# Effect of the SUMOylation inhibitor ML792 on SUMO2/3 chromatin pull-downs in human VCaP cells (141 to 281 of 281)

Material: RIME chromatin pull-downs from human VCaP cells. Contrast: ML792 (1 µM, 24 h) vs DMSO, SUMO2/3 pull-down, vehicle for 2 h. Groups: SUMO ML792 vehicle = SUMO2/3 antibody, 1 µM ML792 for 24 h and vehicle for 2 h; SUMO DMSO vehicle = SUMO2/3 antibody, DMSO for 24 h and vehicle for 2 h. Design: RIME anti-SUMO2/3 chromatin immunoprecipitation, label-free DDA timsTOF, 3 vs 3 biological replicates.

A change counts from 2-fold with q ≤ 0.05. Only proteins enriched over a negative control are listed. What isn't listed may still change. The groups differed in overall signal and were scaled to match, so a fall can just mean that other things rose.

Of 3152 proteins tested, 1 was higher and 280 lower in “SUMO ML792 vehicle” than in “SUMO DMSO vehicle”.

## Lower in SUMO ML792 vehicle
TRIM27 (Zinc finger protein RFP) [P14373]: 6.8x, 3/3 agree, q=0.03; LCOR (Ligand-dependent corepressor) [Q96JN0]: 6.8x, 3/3 agree, q=0.007; GPS2 (G protein pathway suppressor 2) [Q13227]: 6.8x, 3/3 agree, q=0.03; RIF1 (Telomere-associated protein RIF1) [Q5UIP0]: 6.8x, 3/3 agree, q=0.003; BRD4 (Bromodomain-containing protein 4) [O60885]: 6.7x, 3/3 agree, q=0.04; CHAMP1 (Chromosome alignment-maintaining phosphoprotein 1) [Q96JM3]: 6.7x, 3/3 agree, q=0.02; PPP1R10 (Serine/threonine-protein phosphatase 1 regulatory subunit 10) [Q96QC0]: 6.6x, 3/3 agree, q=0.03; ZNF217 (Zinc finger protein 217) [O75362]: 6.6x, 3/3 agree, q=0.04; UBXN7 (UBX domain-containing protein 7) [O94888]: 6.5x, 3/3 agree, q=0.007; PAPOLA (Poly(A) polymerase alpha) [P51003]: 6.5x, 3/3 agree, q=0.02; CUX1 (Homeobox protein cut-like 1) [P39880]: 6.5x, 3/3 agree, q=0.008; RBM27 (RNA-binding protein 27) [Q9P2N5]: 6.4x, 3/3 agree, q=0.04; GTF2B (Transcription initiation factor IIB) [Q00403]: 6.3x, 3/3 agree, q=0.009; IWS1 (Protein IWS1 homolog) [Q96ST2]: 6.3x, 3/3 agree, q=0.04; ACSS2 (Acetyl-coenzyme A synthetase, cytoplasmic) [Q9NR19]: 6.3x, 3/3 agree, q=0.04; SMARCD1 (SWI/SNF-related matrix-associated actin-dependent regulator of chromatin subfamily D member 1) [Q96GM5]: 6.2x, 3/3 agree, q=0.05; GLYR1 (Cytokine-like nuclear factor N-PAC) [Q49A26]: 6.2x, 3/3 agree, q=0.01; SBNO1 (Protein strawberry notch homolog 1) [A3KN83]: 6.1x, 3/3 agree, q=0.006; ZMYM3 (Zinc finger MYM-type protein 3) [Q14202]: 6.1x, 3/3 agree, q=0.008; ZMYND8 (MYND-type zinc finger-containing chromatin reader ZMYND8) [Q9ULU4]: 6.1x, 3/3 agree, q=0.002; ZNF609 (Zinc finger protein 609) [O15014]: 6.1x, 3/3 agree, q=0.04; GTF3C1 (General transcription factor 3C polypeptide 1) [Q12789]: 6.1x, 3/3 agree, q=0.01; NCOA2 (Nuclear receptor coactivator 2) [Q15596]: 6.1x, 3/3 agree, q=0.02; TOP3A (DNA topoisomerase 3-alpha) [Q13472]: 6x, 3/3 agree, q=0.04; ZNF148 (Zinc finger protein 148) [Q9UQR1]: 5.8x, 3/3 agree, q=0.02; RFC5 (Replication factor C subunit 5) [P40937]: 5.8x, 3/3 agree, q=0.03; RXRB (Retinoic acid receptor RXR-beta) [P28702]: 5.7x, 3/3 agree, q=0.05; CUL1 (Cullin-1) [Q13616]: 5.6x, 3/3 agree, q=0.009.
ORC3 (Origin recognition complex subunit 3) [Q9UBD5]: 5.6x, 3/3 agree, q=0.03; FOXP1 (Forkhead box protein P1) [Q9H334]: 5.5x, 3/3 agree, q=0.002; STAG2 (Cohesin subunit SA-2) [Q8N3U4]: 5.4x, 3/3 agree, q=0.02; NCOR1 (Nuclear receptor corepressor 1) [O75376]: 5.3x, 3/3 agree, q=0.007; DAXX (Death domain-associated protein 6) [Q9UER7]: 5.2x, 3/3 agree, q=0.009; TRIM24 (Transcription intermediary factor 1-alpha) [O15164]: 5.1x, 3/3 agree, q=0.007; KMT2D (Histone-lysine N-methyltransferase 2D) [O14686]: 5.1x, 3/3 agree, q=0.02; UBQLN4 (Ubiquilin-4) [Q9NRR5]: 5.1x, 3/3 agree, q=0.03; ZNF592 (Zinc finger protein 592) [Q92610]: 5.1x, 3/3 agree, q=0.02; ZNF462 (Zinc finger protein 462) [Q96JM2]: 5x, 3/3 agree, q=0.02; PDS5B (Sister chromatid cohesion protein PDS5 homolog B) [Q9NTI5]: 5x, 3/3 agree, q=0.003; ELOC (Elongin-C) [Q15369]: 5x, 3/3 agree, q=0.03; SIN3B (Paired amphipathic helix protein Sin3b) [O75182]: 5x, 3/3 agree, q=0.02; DIDO1 (Death-inducer obliterator 1) [Q9BTC0]: 4.9x, 3/3 agree, q=0.01; PBRM1 (Protein polybromo-1) [Q86U86]: 4.8x, 3/3 agree, q=0.005; GTF3C2 (General transcription factor 3C polypeptide 2) [Q8WUA4]: 4.8x, 3/3 agree, q=0.02; HLTF (Helicase-like transcription factor) [Q14527]: 4.8x, 3/3 agree, q=0.02; ARNT (Aryl hydrocarbon receptor nuclear translocator) [P27540]: 4.6x, 3/3 agree, q=0.03; SMCHD1 (Structural maintenance of chromosomes flexible hinge domain-containing protein 1) [A6NHR9]: 4.6x, 3/3 agree, q=0.002; PPM1G (Protein phosphatase 1G) [O15355]: 4.5x, 3/3 agree, q=0.01; KDM3B (Lysine-specific demethylase 3B) [Q7LBC6]: 4.4x, 3/3 agree, q=0.001; ZNF451 (E3 SUMO-protein ligase ZNF451) [Q9Y4E5]: 4.4x, 3/3 agree, q=0.01; OGT (UDP-N-acetylglucosamine--peptide N-acetylglucosaminyltransferase 110 kDa subunit) [O15294]: 4.4x, 3/3 agree, q=0.009; RFC1 (Replication factor C subunit 1) [P35251]: 4.3x, 3/3 agree, q=0.04; RBBP5 (Retinoblastoma-binding protein 5) [Q15291]: 4.3x, 3/3 agree, q=0.03; NSD3 (Histone-lysine N-methyltransferase NSD3) [Q9BZ95]: 4.3x, 3/3 agree, q=0.03; PIAS2 (E3 SUMO-protein ligase PIAS2) [O75928]: 4.3x, 3/3 agree, q=0.009; CHD1L (Chromodomain-helicase-DNA-binding protein 1-like) [Q86WJ1]: 4.2x, 3/3 agree, q=0.03.
SCML2 (Sex comb on midleg-like protein 2) [Q9UQR0]: 4.2x, 3/3 agree, q=0.03; ATF7IP (Activating transcription factor 7-interacting protein 1) [Q6VMQ6]: 4.2x, 3/3 agree, q=0.006; PCNA (Proliferating cell nuclear antigen) [P12004]: 4.2x, 3/3 agree, q=0.02; ARL14EP (ARL14 effector protein) [Q8N8R7]: 4.1x, 3/3 agree, q=0.03; POLR2A (DNA-directed RNA polymerase II subunit RPB1) [P24928]: 4x, 3/3 agree, q=0.03; ASH2L (Set1/Ash2 histone methyltransferase complex subunit ASH2) [Q9UBL3]: 4x, 3/3 agree, q=0.02; YY1 (Transcriptional repressor protein YY1) [P25490]: 4x, 3/3 agree, q=0.04; ZNF687 (Zinc finger protein 687) [Q8N1G0]: 4x, 3/3 agree, q=0.007; STAT3 (Signal transducer and activator of transcription 3) [P40763]: 3.9x, 3/3 agree, q=0.04; MLH1 (DNA mismatch repair protein Mlh1) [P40692]: 3.9x, 3/3 agree, q=0.04; UHRF2 (E3 ubiquitin-protein ligase UHRF2) [Q96PU4]: 3.7x, 3/3 agree, q=0.04; NELFE (Negative elongation factor E) [P18615]: 3.6x, 3/3 agree, q=0.01; XPO5 (Exportin-5) [Q9HAV4]: 3.6x, 3/3 agree, q=0.003; MBD3 (Methyl-CpG-binding domain protein 3) [O95983]: 3.5x, 3/3 agree, q=0.009; SPINDOC (Spindlin interactor and repressor of chromatin-binding protein) [Q9BUA3]: 3.5x, 3/3 agree, q=0.02; GATAD2B (Transcriptional repressor p66-beta) [Q8WXI9]: 3.5x, 3/3 agree, q=0.01; GTF3C4 (General transcription factor 3C polypeptide 4) [Q9UKN8]: 3.5x, 3/3 agree, q=0.006; MSH6 (DNA mismatch repair protein Msh6) [P52701]: 3.5x, 3/3 agree, q=0.02; BRD3 (Bromodomain-containing protein 3) [Q15059]: 3.4x, 3/3 agree, q=0.02; RCOR1 (REST corepressor 1) [Q9UKL0]: 3.4x, 3/3 agree, q=0.007; CHD4 (Chromodomain-helicase-DNA-binding protein 4) [Q14839]: 3.4x, 3/3 agree, q=0.002; INTS1 (Integrator complex subunit 1) [Q8N201]: 3.4x, 3/3 agree, q=0.04; UBE2I (SUMO-conjugating enzyme UBC9) [P63279]: 3.3x, 3/3 agree, q=0.04; KDM1A (Lysine-specific histone demethylase 1A) [O60341]: 3.3x, 3/3 agree, q=0.01; PIAS1 (E3 SUMO-protein ligase PIAS1) [O75925]: 3.3x, 3/3 agree, q=0.007; CTBP2 (C-terminal-binding protein 2) [P56545]: 3.3x, 3/3 agree, q=0.02; RAD21 (Double-strand-break repair protein rad21 homolog) [O60216]: 3.3x, 3/3 agree, q=0.03; EHMT1 (Histone-lysine N-methyltransferase EHMT1) [Q9H9B1]: 3.3x, 3/3 agree, q=0.006.
SIN3A (Paired amphipathic helix protein Sin3a) [Q96ST3]: 3.3x, 3/3 agree, q=0.009; ZBTB20 (Zinc finger and BTB domain-containing protein 20) [Q9HC78]: 3.2x, 3/3 agree, q=0.03; TP53BP1 (TP53-binding protein 1) [Q12888]: 3.2x, 3/3 agree, q=0.009; IRF2BP2 (Interferon regulatory factor 2-binding protein 2) [Q7Z5L9]: 3.2x, 3/3 agree, q=0.01; PPP4R3A (Serine/threonine-protein phosphatase 4 regulatory subunit 3A) [Q6IN85]: 3.1x, 3/3 agree, q=0.04; MSH2 (DNA mismatch repair protein Msh2) [P43246]: 3x, 3/3 agree, q=0.01; TLE3 (Transducin-like enhancer protein 3) [Q04726]: 3x, 3/3 agree, q=0.01; USP48 (Ubiquitin carboxyl-terminal hydrolase 48) [Q86UV5]: 3x, 3/3 agree, q=0.03; FKBP5 (Peptidyl-prolyl cis-trans isomerase FKBP5) [Q13451]: 2.9x, 3/3 agree, q=0.03; BAZ1B (Tyrosine-protein kinase BAZ1B) [Q9UIG0]: 2.8x, 3/3 agree, q=0.02; ZBTB10 (Zinc finger and BTB domain-containing protein 10) [Q96DT7]: 2.6x, 3/3 agree, q=0.01; NFIX (Nuclear factor 1 X-type) [Q14938]: 2.6x, 3/3 agree, q=0.01; POGZ (Pogo transposable element with ZNF domain) [Q7Z3K3]: 2.6x, 3/3 agree, q=0.004; FOXA1 (Hepatocyte nuclear factor 3-alpha) [P55317]: 2.5x, 3/3 agree, q=0.01; AQR (RNA helicase aquarius) [O60306]: 2.5x, 3/3 agree, q=0.04; ADNP (Activity-dependent neuroprotector homeobox protein) [Q9H2P0]: 2.5x, 3/3 agree, q=0.007; ACTL6A (Actin-like protein 6A) [O96019]: 2.5x, 3/3 agree, q=0.05; GMPS (GMP synthase [glutamine-hydrolyzing]) [P49915]: 2.4x, 3/3 agree, q=0.01; RBBP7 (Histone-binding protein RBBP7) [Q16576]: 2.4x, 3/3 agree, q=0.03; ZMYM4 (Zinc finger MYM-type protein 4) [Q5VZL5]: 2.4x, 3/3 agree, q=0.006; RBBP4 (Histone-binding protein RBBP4) [Q09028]: 2.4x, 3/3 agree, q=0.01; MTA1 (Metastasis-associated protein MTA1) [Q13330]: 2.3x, 3/3 agree, q=0.005; RAD50 (DNA repair protein RAD50) [Q92878]: 2.3x, 3/3 agree, q=0.01; CHD8 (Chromodomain-helicase-DNA-binding protein 8) [Q9HCK8]: 2.3x, 3/3 agree, q=0.03; HDAC1 (Histone deacetylase 1) [Q13547]: 2.2x, 3/3 agree, q=0.02; LTA4H (Leukotriene A-4 hydrolase) [P09960]: 2.2x, 3/3 agree, q=0.03; MCM5 (DNA replication licensing factor MCM5) [P33992]: 2.2x, 3/3 agree, q=0.01; SUPT5H (Transcription elongation factor SPT5) [O00267]: 2.1x, 3/3 agree, q=0.03.
MCM4 (DNA replication licensing factor MCM4) [P33991]: 2.1x, 3/3 agree, q=0.01; WIZ (Protein Wiz) [O95785]: 2.1x, 3/3 agree, q=0.03; PDS5A (Sister chromatid cohesion protein PDS5 homolog A) [Q29RF7]: 2x, 3/3 agree, q=0.01; SMC3 (Structural maintenance of chromosomes protein 3) [Q9UQE7]: 2x, 3/3 agree, q=0.007.

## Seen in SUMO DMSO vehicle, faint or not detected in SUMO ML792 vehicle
PHF21A (PHD finger protein 21A) [Q96BD5]: 3/3 replicates; ZNF384 (Zinc finger protein 384) [Q8TF68]: 3/3 replicates; TONSL (Tonsoku-like protein) [Q96HA7]: 3/3 replicates; ZGPAT (Zinc finger CCCH-type with G patch domain-containing protein) [Q8N5A5]: 3/3 replicates; ZNF281 (Zinc finger protein 281) [Q9Y2X9]: 3/3 replicates; HOMEZ (Homeobox and leucine zipper protein Homez) [Q8IX15]: 3/3 replicates; PHIP (PH-interacting protein) [Q8WWQ0]: 3/3 replicates; ESS2 (Splicing factor ESS-2 homolog) [Q96DF8]: 3/3 replicates; ZFHX4 (Zinc finger homeobox protein 4) [Q86UP3]: 3/3 replicates; GSE1 (Genetic suppressor element 1) [Q14687]: 3/3 replicates; C9orf78 (Splicing factor C9orf78) [Q9NZ63]: 3/3 replicates; GATAD1 (GATA zinc finger domain-containing protein 1) [Q8WUU5]: 3/3 replicates; SUZ12 (Polycomb protein SUZ12) [Q15022]: 3/3 replicates; CTR9 (RNA polymerase-associated protein CTR9 homolog) [Q6PD62]: 3/3 replicates; UIMC1 (BRCA1-A complex subunit RAP80) [Q96RL1]: 3/3 replicates; PMS1 (PMS1 protein homolog 1) [P54277]: 3/3 replicates; TAF6L (TAF6-like RNA polymerase II p300/CBP-associated factor-associated factor 65 kDa subunit 6L) [Q9Y6J9]: 3/3 replicates.
HIRA (Protein HIRA) [P54198]: 3/3 replicates; PIAS4 (E3 SUMO-protein ligase PIAS4) [Q8N2W9]: 3/3 replicates; YPEL5 (Protein yippee-like 5) [P62699]: 3/3 replicates; INTS4 (Integrator complex subunit 4) [Q96HW7]: 3/3 replicates; INTS11 (Integrator complex subunit 11) [Q5TA45]: 3/3 replicates; RNF2 (E3 ubiquitin-protein ligase RING2) [Q99496]: 3/3 replicates; MYT1 (Myelin transcription factor 1) [Q01538]: 3/3 replicates; ZNF777 (Zinc finger protein 777) [Q9ULD5]: 3/3 replicates.